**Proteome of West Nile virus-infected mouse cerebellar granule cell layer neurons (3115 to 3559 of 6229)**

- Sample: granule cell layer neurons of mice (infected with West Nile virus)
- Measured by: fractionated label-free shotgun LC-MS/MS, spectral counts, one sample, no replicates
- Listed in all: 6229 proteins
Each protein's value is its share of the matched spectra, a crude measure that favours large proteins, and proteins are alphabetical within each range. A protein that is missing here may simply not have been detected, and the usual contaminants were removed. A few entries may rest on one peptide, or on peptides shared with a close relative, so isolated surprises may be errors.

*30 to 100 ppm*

| gene | protein |
| --- | --- |
| Aaas | Aladin |
| Aatf | Protein AATF |
| Abca1 | Phospholipid-transporting ATPase ABCA1 |
| Abl1 | Tyrosine-protein kinase ABL1 |
| Acap2 | Arf-GAP with coiled-coil, ANK repeat and PH domain-containing protein 2 |
| Acbd6 | Acyl-CoA-binding domain-containing protein 6 |
| Acy1 | Aminoacylase-1 |
| Adck1 | AarF domain-containing protein kinase 1 |
| Aff4 | AF4/FMR2 family member 4 |
| Agap2 | Arf-GAP with GTPase, ANK repeat and PH domain-containing protein 2 |
| Ajm1 | Apical junction component 1 homolog |
| Akap1 | A-kinase anchor protein 1, mitochondrial |
| Akap10 | A-kinase anchor protein 10, mitochondrial |
| Akap8l | A-kinase anchor protein 8-like |
| Alad | Delta-aminolevulinic acid dehydratase |
| Alg5 | Dolichyl-phosphate beta-glucosyltransferase |
| Amer2 | APC membrane recruitment protein 2 |
| Ampd2 | AMP deaminase 2 |
| Anapc5 | Anaphase-promoting complex subunit 5 |
| Anapc7 | Anaphase-promoting complex subunit 7 |
| Ank1 | Ankyrin-1 |
| Anks1a | Ankyrin repeat and SAM domain-containing protein 1A |
| Arb2a | Cotranscriptional regulator ARB2A |
| Arl8b | ADP-ribosylation factor-like protein 8B |
| Arsb | Arylsulfatase B |
| Asf1a | Histone chaperone ASF1A |
| Atf7ip | Activating transcription factor 7-interacting protein 1 |
| Atg3 | Ubiquitin-like-conjugating enzyme ATG3 |
| Atl3 | Atlastin-3 |
| Atp6ap1 | V-type proton ATPase subunit S1 |
| Auh | Methylglutaconyl-CoA hydratase, mitochondrial |
| Babam1 | BRISC and BRCA1-A complex member 1 |
| Bcar1 | Breast cancer anti-estrogen resistance protein 1 |
| Bccip | BRCA2 and CDKN1A-interacting protein |
| Bcl9l | B-cell CLL/lymphoma 9-like protein |
| Bclaf3 | BCLAF1 and THRAP3 family member 3 |
| Bltp3b | Bridge-like lipid transfer protein family member 3B |
| Bola1 | BolA-like protein 1 |
| Brat1 | Integrator complex assembly factor BRAT1 |
| Bri3bp | BRI3-binding protein |
| Brk1 | Protein BRICK1 |
| Bsdc1 | BSD domain-containing protein 1 |
| C3 | Complement C3 |
| Cacna1e | Voltage-dependent R-type calcium channel subunit alpha-1E |
| Camlg | Guided entry of tail-anchored proteins factor CAMLG |
| Carhsp1 | Calcium-regulated heat stable protein 1 |
| Casp2 | Caspase-2 |
| Cast | Calpastatin |
| Cbx8 | Chromobox protein homolog 8 |
| Ccdc124 | Coiled-coil domain-containing protein 124 |
| Ccdc90b | Coiled-coil domain-containing protein 90B, mitochondrial |
| Ccnt1 | Cyclin-T1 |
| Cdk2ap1 | Cyclin-dependent kinase 2-associated protein 1 |
| Cend1 | Cell cycle exit and neuronal differentiation protein 1 |
| Cfap36 | Cilia- and flagella-associated protein 36 |
| Chd1 | Chromodomain-helicase-DNA-binding protein 1 |
| Chkb | Choline/ethanolamine kinase |
| Chmp7 | Charged multivesicular body protein 7 |
| Chn2 | Beta-chimaerin |
| Ciao1 | Probable cytosolic iron-sulfur protein assembly protein CIAO1 |
| Cnnm2 | Metal transporter CNNM2 |
| Cnnm3 | Metal transporter CNNM3 |
| Cnot11 | CCR4-NOT transcription complex subunit 11 |
| Cnot3 | CCR4-NOT transcription complex subunit 3 |
| Cnot7 | CCR4-NOT transcription complex subunit 7 |
| Cnpy4 | Protein canopy homolog 4 |
| Col1a1 | Collagen alpha-1(I) chain |
| Col6a1 | Collagen alpha-1(VI) chain |
| Colgalt1 | Procollagen galactosyltransferase 1 |
| Commd3 | COMM domain-containing protein 3 |
| Coq9 | Ubiquinone biosynthesis protein COQ9, mitochondrial |
| Creb1 | Cyclic AMP-responsive element-binding protein 1 |
| Crocc | Rootletin |
| Csnk1a1 | Casein kinase I isoform alpha |
| Cstb | Cystatin-B |
| Ctif | CBP80/20-dependent translation initiation factor |
| Ctsc | Dipeptidyl peptidase 1 |
| Cuta | Protein CutA |
| Cwc22 | Pre-mRNA-splicing factor CWC22 homolog |
| Cxxc1 | CXXC-type zinc finger protein 1 |
| Dab2ip | Disabled homolog 2-interacting protein |
| Dap3 | Small ribosomal subunit protein mS29 |
| Dbr1 | Lariat debranching enzyme |
| Ddrgk1 | DDRGK domain-containing protein 1 |
| Ddx3y | ATP-dependent RNA helicase DDX3Y |
| Ddx47 | Probable ATP-dependent RNA helicase DDX47 |
| Ddx54 | ATP-dependent RNA helicase DDX54 |
| Denr | Density-regulated protein |
| Dhrs7b | Dehydrogenase/reductase SDR family member 7B |
| Dip2a | Disco-interacting protein 2 homolog A |
| Dnajb6 | DnaJ homolog subfamily B member 6 |
| Dnttip2 | Deoxynucleotidyltransferase terminal-interacting protein 2 |
| Dop1a | Protein DOP1A |
| Dop1b | Protein DOP1B |
| Dpp9 | Dipeptidyl peptidase 9 |
| Dpy30 | Protein dpy-30 homolog |
| Ebf1/Ebf2/Ebf3 | Transcription factor COE1 |
| Ebna1bp2 | Probable rRNA-processing protein EBP2 |
| Eed | Polycomb protein EED |
| Eipr1 | EARP and GARP complex-interacting protein 1 |
| Emc4 | ER membrane protein complex subunit 4 |
| Eml2 | Echinoderm microtubule-associated protein-like 2 |
| Eno3 | Beta-enolase |
| Epdr1 | Mammalian ependymin-related protein 1 |
| Epn2 | Epsin-2 |
| Erc2 | ERC protein 2 |
| Ercc3 | General transcription and DNA repair factor IIH helicase/translocase subunit XPB |
| Erlec1 | Endoplasmic reticulum lectin 1 |
| Esyt2 | Extended synaptotagmin-2 |
| Exosc5 | Exosome complex component RRP46 |
| Ezh2 | Histone-lysine N-methyltransferase EZH2 |
| Fam3c | Protein FAM3C |
| Fbxl16 | F-box/LRR-repeat protein 16 |
| Fbxl20 | F-box/LRR-repeat protein 20 |
| Fbxo21 | F-box only protein 21 |
| Fbxo3 | F-box only protein 3 |
| Fbxo30 | F-box only protein 30 |
| Fbxo41 | F-box only protein 41 |
| Fcho2 | F-BAR domain only protein 2 |
| Fhip2a | FHF complex subunit HOOK interacting protein 2A |
| Fndc3a | Fibronectin type-III domain-containing protein 3A |
| Fntb | Protein farnesyltransferase subunit beta |
| Foxk1 | Forkhead box protein K1 |
| Foxo3 | Forkhead box protein O3 |
| Frrs1l | DOMON domain-containing protein FRRS1L |
| Fth1 | Ferritin heavy chain |
| Gabpa | GA-binding protein alpha chain |
| Gad1 | Glutamate decarboxylase 1 |
| Galc | Galactocerebrosidase |
| Gale | UDP-glucose 4-epimerase |
| Galk2 | N-acetylgalactosamine kinase |
| Gas7 | Growth arrest-specific protein 7 |
| Gclm | Glutamate--cysteine ligase regulatory subunit |
| Gcsh | Glycine cleavage system H protein, mitochondrial |
| Gfus | GDP-L-fucose synthase |
| Gk | Glycerol kinase |
| Gle1 | mRNA export factor GLE1 |
| Gm2a | Ganglioside GM2 activator |
| Gnl2 | Nucleolar GTP-binding protein 2 |
| Gnpda2 | Glucosamine-6-phosphate deaminase 2 |
| Golph3 | Golgi phosphoprotein 3 |
| Gopc | Golgi-associated PDZ and coiled-coil motif-containing protein |
| Gosr1 | Golgi SNAP receptor complex member 1 |
| Grhpr | Glyoxylate reductase/hydroxypyruvate reductase |
| Gria4 | Glutamate receptor 4 |
| Grm5 | Metabotropic glutamate receptor 5 |
| Gsdme | Gasdermin-E |
| Gtf2f2 | General transcription factor IIF subunit 2 |
| H2-K1 | H-2 class I histocompatibility antigen, K-B alpha chain |
| H2bc21/H2bu2/H2bc26 | Histone H2B type 2-E |
| H2bc4/H2bc9/H2bc14/… | Histone H2B type 1-C/E/G |
| Hacl1 | 2-hydroxyacyl-CoA lyase 1 |
| Hax1 | HCLS1-associated protein X-1 |
| Hddc2 | 5'-deoxynucleotidase HDDC2 |
| Hebp1 | Heme-binding protein 1 |
| Hepacam | Hepatic and glial cell adhesion molecule |
| Hexb | Beta-hexosaminidase subunit beta |
| Hira | Protein HIRA |
| Hmbs | Porphobilinogen deaminase |
| Hmox1 | Heme oxygenase 1 |
| Hpca/Hpcal1/Ncald | Neuron-specific calcium-binding protein hippocalcin |
| Hsbp1 | Heat shock factor-binding protein 1 |
| Hsd17b8 | (3R)-3-hydroxyacyl-CoA dehydrogenase |
| Hsdl1 | Inactive hydroxysteroid dehydrogenase-like protein 1 |
| Iba57 | Iron-sulfur cluster assembly factor IBA57, mitochondrial |
| Ifi35 | Interferon-induced 35 kDa protein homolog |
| Igf1r | Insulin-like growth factor 1 receptor |
| Igf2bp2 | Insulin-like growth factor 2 mRNA-binding protein 2 |
| Igf2bp3 | Insulin-like growth factor 2 mRNA-binding protein 3 |
| Ints10 | Integrator complex subunit 10 |
| Ints14 | Integrator complex subunit 14 |
| Ints8 | Integrator complex subunit 8 |
| Iqsec2 | IQ motif and SEC7 domain-containing protein 2 |
| Irf2bp2 | Interferon regulatory factor 2-binding protein 2 |
| Isg15 | Ubiquitin-like protein ISG15 |
| Islr2 | Immunoglobulin superfamily containing leucine-rich repeat protein 2 |
| Itch/Wwp1 | E3 ubiquitin-protein ligase Itchy |
| Jarid2 | Protein Jumonji |
| Jmjd6 | Bifunctional arginine demethylase and lysyl-hydroxylase JMJD6 |
| Jmy | Junction-mediating and -regulatory protein |
| Katnb1 | Katanin p80 WD40 repeat-containing subunit B1 |
| Kdm5a | Lysine-specific demethylase 5A |
| Keap1 | Kelch-like ECH-associated protein 1 |
| Khdc4 | KH homology domain-containing protein 4 |
| Khdrbs3 | KH domain-containing, RNA-binding, signal transduction-associated protein 3 |
| Kiaa0513 | Uncharacterized protein KIAA0513 |
| Kmt2c | Histone-lysine N-methyltransferase 2C |
| Lamtor2 | Ragulator complex protein LAMTOR2 |
| Larp4 | La-related protein 4 |
| Ldb1 | LIM domain-binding protein 1 |
| Leo1 | RNA polymerase-associated protein LEO1 |
| Lgals1 | Galectin-1 |
| Lgalsl | Galectin-related protein |
| Lias | Lipoyl synthase, mitochondrial |
| Limk1 | LIM domain kinase 1 |
| Lipe | Hormone-sensitive lipase |
| Lrrc8a | Volume-regulated anion channel subunit LRRC8A |
| Lsm12 | Protein LSM12 |
| Lsm14a | Protein LSM14 homolog A |
| Lsm3 | U6 snRNA-associated Sm-like protein LSm3 |
| Lsm5 | U6 snRNA-associated Sm-like protein LSm5 |
| Lyar | Cell growth-regulating nucleolar protein |
| M6pr | Cation-dependent mannose-6-phosphate receptor |
| Maea | E3 ubiquitin-protein transferase MAEA |
| Man2a1 | Alpha-mannosidase 2 |
| Man2b1 | Lysosomal alpha-mannosidase |
| Mapk14 | Mitogen-activated protein kinase 14 |
| Mapk8ip1 | C-Jun-amino-terminal kinase-interacting protein 1 |
| Marchf5 | E3 ubiquitin-protein ligase MARCHF5 |
| Mb21d2 | Nucleotidyltransferase MB21D2 |
| Mbp | Myelin basic protein |
| Mcf2l | Guanine nucleotide exchange factor DBS |
| Mcoln1 | Mucolipin-1 |
| Mdp1 | Magnesium-dependent phosphatase 1 |
| Med22 | Mediator of RNA polymerase II transcription subunit 22 |
| Med23 | Mediator of RNA polymerase II transcription subunit 23 |
| Micall1 | MICAL-like protein 1 |
| Micu3 | Calcium uptake protein 3, mitochondrial |
| Mix23 | Protein MIX23 |
| Mkrn2 | E3 ubiquitin-protein ligase makorin-2 |
| Mnat1 | CDK-activating kinase assembly factor MAT1 |
| Mocs3 | Adenylyltransferase and sulfurtransferase MOCS3 |
| Mpc1 | Mitochondrial pyruvate carrier 1 |
| Mpp2 | MAGUK p55 subfamily member 2 |
| Mrpl19 | Large ribosomal subunit protein bL19m |
| Mrpl40 | Large ribosomal subunit protein mL40 |
| Mrpl47 | Large ribosomal subunit protein uL29m |
| Mrps15 | Small ribosomal subunit protein uS15m |
| Mrps2 | Small ribosomal subunit protein uS2m |
| Mrps26 | Small ribosomal subunit protein mS26 |
| Mrps34 | Small ribosomal subunit protein mS34 |
| Mrps35 | Small ribosomal subunit protein mS35 |
| Msra | Mitochondrial peptide methionine sulfoxide reductase |
| Mturn | Maturin |
| Myh3 | Myosin-3 |
| Myo16 | Unconventional myosin-XVI |
| Myo9a | Unconventional myosin-IXa |
| Myorg | Myogenesis-regulating glycosidase |
| Ncaph | Condensin complex subunit 2 |
| Ndc1 | Nucleoporin NDC1 |
| Ndufaf1 | Complex I intermediate-associated protein 30, mitochondrial |
| Nelfa | Negative elongation factor A |
| Nenf | Neudesin |
| Neto2 | Neuropilin and tolloid-like protein 2 |
| Nfkb2 | Nuclear factor NF-kappa-B p100 subunit |
| Nfyc | Nuclear transcription factor Y subunit gamma |
| Nhsl1 | NHS-like protein 1 |
| Nid1 | Nidogen-1 |
| Nifk | MKI67 FHA domain-interacting nucleolar phosphoprotein |
| Nol4 | Nucleolar protein 4 |
| Nop16 | Nucleolar protein 16 |
| Nop9 | Nucleolar protein 9 |
| Nrf1 | Nuclear respiratory factor 1 |
| Nsg1 | Neuronal vesicle trafficking-associated protein 1 |
| Ntmt1 | N-terminal Xaa-Pro-Lys N-methyltransferase 1 |
| Nudcd1 | NudC domain-containing protein 1 |
| Nudt5 | ADP-sugar pyrophosphatase |
| Ocrl | Inositol polyphosphate 5-phosphatase OCRL |
| Odr4 | Protein odr-4 homolog |
| Oplah | 5-oxoprolinase |
| Osbpl9 | Oxysterol-binding protein-related protein 9 |
| Ostf1 | Osteoclast-stimulating factor 1 |
| Otud6b | Deubiquitinase OTUD6B |
| P3h1 | Prolyl 3-hydroxylase 1 |
| Pald1 | Paladin |
| Panx1 | Pannexin-1 |
| Pbdc1 | Protein PBDC1 |
| Pcbp4 | Poly(rC)-binding protein 4 |
| Pdcl3 | Phosducin-like protein 3 |
| Pde10a | cAMP and cAMP-inhibited cGMP 3',5'-cyclic phosphodiesterase 10A |
| Pdia5 | Protein disulfide-isomerase A5 |
| Pdk3 | [Pyruvate dehydrogenase (acetyl-transferring)] kinase isozyme 3, mitochondrial |
| Pdzrn3 | E3 ubiquitin-protein ligase PDZRN3 |
| Peg3 | Paternally-expressed gene 3 protein |
| Pex14 | Peroxisomal membrane protein PEX14 |
| Pgm5 | Phosphoglucomutase-like protein 5 |
| Pgpep1 | Pyroglutamyl-peptidase 1 |
| Phc2 | Polyhomeotic-like protein 2 |
| Phldb1 | Pleckstrin homology-like domain family B member 1 |
| Pigs | GPI-anchor transamidase component PIGS |
| Pikfyve | 1-phosphatidylinositol 3-phosphate 5-kinase |
| Pip4k2a | Phosphatidylinositol 5-phosphate 4-kinase type-2 alpha |
| Pla2g7 | Platelet-activating factor acetylhydrolase |
| Plcxd3 | PI-PLC X domain-containing protein 3 |
| Pld3 | 5'-3' exonuclease PLD3 |
| Plxnd1 | Plexin-D1 |
| Pml | Protein PML |
| Pnisr | Arginine/serine-rich protein PNISR |
| Pofut1 | GDP-fucose protein O-fucosyltransferase 1 |
| Pon2 | Serum paraoxonase/arylesterase 2 |
| Ppox | Protoporphyrinogen oxidase |
| Ppp1r12b | Protein phosphatase 1 regulatory subunit 12B |
| Ppp2cb | Serine/threonine-protein phosphatase 2A catalytic subunit beta isoform |
| Ppp2r5a | Serine/threonine-protein phosphatase 2A 56 kDa regulatory subunit alpha isoform |
| Praf2 | PRA1 family protein 2 |
| Prpf18 | Pre-mRNA-splicing factor 18 |
| Prpf38a | Pre-mRNA-splicing factor 38A |
| Psmb10 | Proteasome subunit beta type-10 |
| Psmd8 | 26S proteasome non-ATPase regulatory subunit 8 |
| Psmg1 | Proteasome assembly chaperone 1 |
| Psph | Phosphoserine phosphatase |
| Ptgr1 | Prostaglandin reductase 1 |
| Ptgr2 | Prostaglandin reductase 2 |
| Ptma | Prothymosin alpha |
| Q80X32 | UPF0461 protein C5orf24 homolog |
| Qsox2 | Sulfhydryl oxidase 2 |
| Rab11fip5 | Rab11 family-interacting protein 5 |
| Rab15 | Ras-related protein Rab-15 |
| Rab22a | Ras-related protein Rab-22A |
| Rab24 | Ras-related protein Rab-24 |
| Rabep2 | Rab GTPase-binding effector protein 2 |
| Raf1 | RAF proto-oncogene serine/threonine-protein kinase |
| Ralgapa1/Ralgapa2 | Ral GTPase-activating protein subunit alpha-1 |
| Rbm12b1/Rbm12b2 | RNA-binding protein 12B-A |
| Rbm34 | RNA-binding protein 34 |
| Rdh11 | Retinol dehydrogenase 11 |
| Reps1 | RalBP1-associated Eps domain-containing protein 1 |
| Rfc1 | Replication factor C subunit 1 |
| Rgs10 | Regulator of G-protein signaling 10 |
| Rgs17 | Regulator of G-protein signaling 17 |
| Rimoc1 | RAB7A-interacting MON1-CCZ1 complex subunit 1 |
| Ring1/Rnf2 | E3 ubiquitin-protein ligase RING1 |
| Rnaseh2b | Ribonuclease H2 subunit B |
| Rnf126 | E3 ubiquitin-protein ligase RNF126 |
| Rngtt | mRNA-capping enzyme |
| Robo2 | Roundabout homolog 2 |
| Rock1 | Rho-associated protein kinase 1 |
| Rpl22l1 | Ribosomal protein eL22-like 1 |
| Rps29 | Small ribosomal subunit protein uS14 |
| Rras | Ras-related protein R-Ras |
| Rras2 | Ras-related protein R-Ras2 |
| Rrs1 | Ribosome biogenesis regulatory protein homolog |
| Rtf2 | Replication termination factor 2 |
| Safb2 | Scaffold attachment factor B2 |
| Samd14 | Sterile alpha motif domain-containing protein 14 |
| Scly | Selenocysteine lyase |
| Scpep1 | Retinoid-inducible serine carboxypeptidase |
| Scyl2 | SCY1-like protein 2 |
| Sde2 | Splicing regulator SDE2 |
| Sdf2 | Stromal cell-derived factor 2 |
| Sec11a | Signal peptidase complex catalytic subunit SEC11A |
| Selenbp1/Selenbp2 | Methanethiol oxidase |
| Selenom | Selenoprotein M |
| Selenoo | Protein adenylyltransferase SelO, mitochondrial |
| Setd1b | Histone-lysine N-methyltransferase SETD1B |
| Setd7 | Histone-lysine N-methyltransferase SETD7 |
| Setdb1 | Histone-lysine N-methyltransferase SETDB1 |
| Shf | SH2 domain-containing adapter protein F |
| Slc16a1 | Monocarboxylate transporter 1 |
| Slc25a23 | Mitochondrial adenyl nucleotide antiporter SLC25A23 |
| Slc25a25 | Mitochondrial adenyl nucleotide antiporter SLC25A25 |
| Slc32a1 | Vesicular inhibitory amino acid transporter |
| Slc4a10 | Sodium-driven chloride bicarbonate exchanger |
| Slc6a11 | Sodium- and chloride-dependent GABA transporter 3 |
| Smad4 | Mothers against decapentaplegic homolog 4 |
| Smg8 | Nonsense-mediated mRNA decay factor SMG8 |
| Sncb | Beta-synuclein |
| Sncg | Gamma-synuclein |
| Snrpf | Small nuclear ribonucleoprotein F |
| Snx29 | Sorting nexin-29 |
| Sorbs2 | Sorbin and SH3 domain-containing protein 2 |
| Sparcl1 | SPARC-like protein 1 |
| Spats2l | SPATS2-like protein |
| Spg7 | Mitochondrial inner membrane m-AAA protease component paraplegin |
| Sphk2 | Sphingosine kinase 2 |
| Sptlc2 | Serine palmitoyltransferase 2 |
| Srek1 | Splicing regulatory glutamine/lysine-rich protein 1 |
| Srp19 | Signal recognition particle 19 kDa protein |
| Ssr1 | Translocon-associated protein subunit alpha |
| Stambp | STAM-binding protein |
| Stat2 | Signal transducer and activator of transcription 2 |
| Stk3 | Serine/threonine-protein kinase 3 |
| Stx4 | Syntaxin-4 |
| Stx5 | Syntaxin-5 |
| Sugp1 | SURP and G-patch domain-containing protein 1 |
| Suz12 | Polycomb protein Suz12 |
| Syt2 | Synaptotagmin-2 |
| Tacc1 | Transforming acidic coiled-coil-containing protein 1 |
| Tap2 | Antigen peptide transporter 2 |
| Tbc1d17 | TBC1 domain family member 17 |
| Tbc1d5 | TBC1 domain family member 5 |
| Tbcel | Tubulin-specific chaperone cofactor E-like protein |
| Tcf20 | Transcription factor 20 |
| Tcp11l1 | T-complex protein 11-like protein 1 |
| Telo2 | Telomere length regulation protein TEL2 homolog |
| Tex10 | Testis-expressed protein 10 |
| Thoc7 | THO complex subunit 7 homolog |
| Thy1 | Thy-1 membrane glycoprotein |
| Thyn1 | Thymocyte nuclear protein 1 |
| Timm9 | Mitochondrial import inner membrane translocase subunit Tim9 |
| Tmcc1 | Transmembrane and coiled-coil domains protein 1 |
| Tmcc2 | Transmembrane and coiled-coil domains protein 2 |
| Tmed2 | Transmembrane emp24 domain-containing protein 2 |
| Tmem209 | Transmembrane protein 209 |
| Tmem30a | Cell cycle control protein 50A |
| Tmem63b | Mechanosensitive cation channel TMEM63B |
| Tmem87a | Transmembrane protein 87A |
| Tmx1 | Thioredoxin-related transmembrane protein 1 |
| Tmx3 | Protein disulfide-isomerase TMX3 |
| Tnc | Tenascin |
| Tox4 | TOX high mobility group box family member 4 |
| Tprkb | EKC/KEOPS complex subunit Tprkb |
| Trafd1 | TRAF-type zinc finger domain-containing protein 1 |
| Trim25 | E3 ubiquitin/ISG15 ligase TRIM25 |
| Trmt112 | Multifunctional methyltransferase subunit TRM112-like protein |
| Trmt2a | tRNA (uracil-5-)-methyltransferase homolog A |
| Trp53i11 | Tumor protein p53-inducible protein 11 |
| Tssc4 | U5 small nuclear ribonucleoprotein TSSC4 |
| Ttc1 | Tetratricopeptide repeat protein 1 |
| Ttc39c | Tetratricopeptide repeat protein 39C |
| Ttc9b | Tetratricopeptide repeat protein 9B |
| Txnrd2 | Thioredoxin reductase 2, mitochondrial |
| Ube2e2/Ube2e3 | Ubiquitin-conjugating enzyme E2 E2 |
| Ubl5 | Ubiquitin-like protein 5 |
| Ubr1 | E3 ubiquitin-protein ligase UBR1 |
| Usp29 | Ubiquitin carboxyl-terminal hydrolase 29 |
| Utp18 | U3 small nucleolar RNA-associated protein 18 homolog |
| Utp3 | Something about silencing protein 10 |
| Vamp4 | Vesicle-associated membrane protein 4 |
| Vamp7 | Vesicle-associated membrane protein 7 |
| Vps29 | Vacuolar protein sorting-associated protein 29 |
| Vps41 | Vacuolar protein sorting-associated protein 41 homolog |
| Vps8 | Vacuolar protein sorting-associated protein 8 homolog |
| Wbp2 | WW domain-binding protein 2 |
| Wdr3 | WD repeat-containing protein 3 |
| Wdr41 | WD repeat-containing protein 41 |
| Wnk1 | Serine/threonine-protein kinase WNK1 |
| Xpc | DNA repair protein complementing XP-C cells homolog |
| Yeats4 | YEATS domain-containing protein 4 |
| Yju2 | Splicing factor YJU2 |
| Zfand5 | AN1-type zinc finger protein 5 |
| Zfp41 | Zinc finger protein 41 |
| Zfta | Zinc finger translocation-associated protein |
| Zfyve1 | Zinc finger FYVE domain-containing protein 1 |
| Zic5 | Zinc finger protein ZIC 5 |
| Zmpste24 | CAAX prenyl protease 1 homolog |
| Zmynd11 | Zinc finger MYND domain-containing protein 11 |
| Znf385a | Zinc finger protein 385A |
| Znf579 | Zinc finger protein 579 |
| Znf592 | Zinc finger protein 592 |
| Znf598 | E3 ubiquitin-protein ligase ZNF598 |
| Znf609 | Zinc finger protein 609 |
| Znf830 | Zinc finger protein 830 |
| Zwint | Outer kinetochore KNL1 complex subunit ZWINT |
| Zyg11b | Protein zyg-11 homolog B |